== Chlorocebus sabaeus MRPL11 – Mitochondrial ribosomal protein L11 ==

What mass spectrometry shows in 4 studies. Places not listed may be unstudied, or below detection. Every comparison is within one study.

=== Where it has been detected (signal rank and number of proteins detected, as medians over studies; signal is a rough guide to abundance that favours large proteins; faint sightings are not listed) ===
- COS-7 cells; #1100 of 7900 (1 study)
- Vero E6 cells (Chlorocebus sabaeus with Severe acute respiratory syndrome coronavirus 2); #1200 of 4400 (3 studies, 670 to 1700)
- Vero E6 cells; #1500 of 5100 (2 studies, 630 to 2400)